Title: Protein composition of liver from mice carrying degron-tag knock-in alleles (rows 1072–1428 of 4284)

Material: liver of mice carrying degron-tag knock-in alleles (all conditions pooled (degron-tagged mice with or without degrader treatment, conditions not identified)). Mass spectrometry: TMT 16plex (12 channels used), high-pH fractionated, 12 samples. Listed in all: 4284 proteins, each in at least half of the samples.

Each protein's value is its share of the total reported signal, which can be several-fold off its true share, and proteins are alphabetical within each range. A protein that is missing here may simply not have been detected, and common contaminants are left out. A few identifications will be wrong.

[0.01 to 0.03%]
Abcc6; Abcf1; Acin1; Acnat1; Acot1; Acp1; Acp6; Acsl4; Actr1b; Acy1; Adss1; Ahcyl1; Ak4; Akap1; Akr1b1; Akr1e2; Anxa11; Anxa7; Ap1m1; Ap3d1; Apip.
Apmap; Apool; Arl8b; Arpc1a; Atad1; Atg7; Atl2; Atp1b3; Atp5mf; Atp5mg; Atp6v0d1; Atp6v1a; Auh; Bzw1; Cacybp; Cast; Cbr4; Cbx3; Ccar1; Cd2ap; Cdc42.
Cdc42bpb; Cdk5rap3; Cenpv; Cfb; Cfi; Cfl2; Clint1; Clpp; Clta; Cnpy2; Coa7; Coasy; Col1a1; Col6a2; Copz1; Coq5; Coq9; Coro7; Cpq; Crat; Creld2.
Cse1l; Cul4a; Cyb5b; Cyp2b9; Cyp2c54; Cyp3a13; Cyp4f14; Cyp51a1; Dcaf11; Dcakd; Dcps; Ddx17; Ddx21; Decr2; Dhfr; Dhx15; Dnajb4; Dnm2; Dync1li1; Ece1; Eefsec.
Eftud2; Ehd3; Eif2a; Eif3d; Eif3e; Eif3f; Eif3g; Eif3h; Eif3i; Eif3j1/Eif3j2; Eif4a2; Eif4b; Eif4e; Eif4g2; Eif6; Elavl1; Elob; Eml2; Enpp1; Epb41l2; Eps15.
Eps8l2; Erlin2; Etnppl; Ewsr1; Faah; Fabp2; Fads2; Fahd1; Fahd2a; Fam136a; Fbl; Fdxr; Fermt2; Fkbp1a; Fkbp2; Flad1; Fndc3a; Gaa; Gale; Gcsh; Gdi1.
Gfpt1; Ggcx; Glrx3; Glyctk; Gm2a; Gmppb; Gnai3; Gnpnat1; Gorasp2; Gpam; Gpd1l; Gpx4; Gsn; Gsta1; Gstm4; Gstt2; H1-5; H2-L; H2ac20/Hist2h2aa1; Hacd3; Hint2.
Hnmt; Hnrnpa1; Hnrnpul2; Hprt1; Hrg; Hsd17b11; Huwe1; Hyi; Idh3b; Idh3g; Ido2; Igha; Ighm; Igkc; Igtp; Ilk; Ipo5; Irgm1; Isg15; Itih2; Itpa.
Jup; Lima1; Lrpap1; Lum; Lyn; Lypla1; Man2b1; Mapk1; Mapre1; Mars1; Mcee; Mcfd2; Mix23; Mocs1; Mogs; Mrpl15; Mrps23; Mrps27; Mrrf; Msn; Mthfsl.
Mtpn; Mup3; Mydgf; Myh10; Myo1c; Myo6; Naa15; Nags; Nans; Napa; Nat8f2; Naxe; Ndufa12; Ndufa13; Ndufa2; Ndufa7; Ndufb5; Ndufb7; Ndufb8; Ndufb9; Nmt1.
Nop58; Npepl1; Nrdc; Nsfl1c; Nudt19; Nudt7; Numa1; Numb; Ociad1; Osbp; Oxsm; Pacsin2; Pacsin3; Pafah1b1; Pak2; Pals2; Pcmt1; Pctp; Pcyox1; Pcyt1a; Pdcd5.
Pdlim1; Pdxdc1; Pex1; Pex19; Pex5; Pfas; Pfkl; Pgm3; Pgp; Pigr; Pkp2; Plaa; Plin2; Plin3; Pmm2; Pmpca; Pmpcb; Ppif; Ppm1a; Ppm1b; Ppp1ca.
Preb; Prelp; Prpf19; Prpf40a; Prps1; Prrc1; Psmb2; Psmb3; Psmb5; Psmb6; Psmb8; Psmd5; Psmd7; Psmd8; Ptges3; Ptpn6; Pura; Rab10; Rab18; Rab1a; Rab1b.
Rab6a/Rab6b; Rab8a/Rab8b; Rbmx; Rdh11; Rdh16; Rhoa/Rhoc; Rigi; Rmdn1; Rnaset2b/Rnaset2a; Rnpep; Rpl19; Rpl30; Rpl37a; Rplp1; Rps16; Rps21; Rps25; Rsl1d1; Sbds; Scfd1; Scpep1.
Scrn3; Sec23ip; Sec61a1; Sec61b; Serpinb6; Serpinh1; Sf1; Sf3b3; Sh3bgrl; Shpk; Shtn1; Slc25a1; Slc25a11; Slc26a1; Snu13; Snx3; Soat2; Sorbs2; Sptb; Srm; Srp54.
Srp68; Srrm2; Srsf5; Ssr4; Stab2; Stat3; Stat5b; Steap4; Taco1; Tardbp; Tbl2; Tcea1; Tdo2; Thrap3; Timm9; Tjp2; Tmed7; Tmed9; Tmem30a; Tnpo1; Top1.
Tpp1; Tra2b; Trim25; Ttc36; Tuba1b; Tuba4a; Twf1; Txn2; Txndc12; Ubr4; Uchl3/Uchl4; Ufl1; Ugt1a6b; Ugt1a9; Ugt2b35; Ugt3a2; Vps13c; Vps26a; Ybx1; Zc3h15; Zmpste24.